Semi-polar metabolites in human serum before major elective surgery (negative-mode LC-MS)

Serum was taken before surgery from adults scheduled for major elective operations who then recovered without infection or a systemic inflammatory response. These patients served as the uncomplicated-recovery reference in a study of metabolic changes that come before sepsis. Proteins and phospholipids were removed, and semi-polar metabolites were profiled by untargeted reversed-phase LC-MS in negative ion mode.

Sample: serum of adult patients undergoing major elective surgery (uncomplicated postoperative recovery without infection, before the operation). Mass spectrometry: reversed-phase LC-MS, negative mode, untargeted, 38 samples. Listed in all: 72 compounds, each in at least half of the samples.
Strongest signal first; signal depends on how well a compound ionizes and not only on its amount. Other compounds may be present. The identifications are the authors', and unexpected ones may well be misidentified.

1. Lactic acid
2. Hydroxybutyric acid
3. Hexose
4. 4-Methyl-2-oxovaleric acid
5. 3-Methyl-2-oxovaleric acid
6. Phenylalanine
7. Glutamic acid
8. Tryptophan
9. Citric acid
10. Arginine
11. Dodecanedioic acid
12. Threonic acid
13. Histidine
14. Hydroxynorleucine
15. Succinic acid
16. Taurine
17. Pyruvic acid
18. Hydroxyisocaproic acid
19. Malic acid
20. Galactonic acid
21. 2-Ethylhydracrylic acid
22. Citrulline
23. Hypoxanthine
24. Naringenin
25. Tetradecanedioic acid
26. Sorbitol or Mannitol
27. Glyceric acid
28. Serine
29. Xanthine
30. Creatine
31. Uridine
32. Hexadecanedioic acid
33. N-Acetylalanine
34. Asparagine
35. 2-Oxoglutaric acid
36. Glycochenodeoxycholic acid
37. Isocitric acid
38. Glycolic acid
39. 3-Phenyllactic acid
40. Aspartic acid
41. Glycocholic acid
42. 2-Aminobutyric acid
43. Sarcosine
44. Vanillic acid
45. Lysine
46. Quinic acid
47. Glycoursodeoxycholic acid
48. 4-Hydroxyproline
49. Saccharin
50. N-Acetylornithine
51. N-Lactoylvaline
52. Allantoin
53. Gluconolactone
54. Taurodeoxycholic acid
55. Taurochenodeoxycholic acid
56. FA 18:3
57. Ornithine
58. 2-Methylbutyrylglycine
59. N-Isovalerylglycine
60. gamma-Butyrobetaine
61. Deoxyhexose
62. Cystine
63. Methionine sulfoxide
64. Taurocholic acid
65. N-Formylmethionine
66. N-Acetylphenylalanine
67. N-Acetylaspartic acid
68. cis-Aconitic acid
69. Orotidine
70. 4-Hydroxyhippuric acid
71. Homocitrulline
72. Ribulose 5-phosphate

Lactic acid leads by a wide margin, followed by hydroxybutyric acid, hexose, and the keto acids formed when leucine and isoleucine are transaminated (4-methyl- and 3-methyl-2-oxovaleric acid). Amino acids, TCA-cycle intermediates, purine breakdown products and glycine- and taurine-conjugated bile acids fill the middle of the list, alongside diet-derived compounds such as saccharin, naringenin and quinic acid. Ranking reflects negative-mode signal, which depends strongly on how well each compound ionizes, so it is not a direct ordering of concentrations.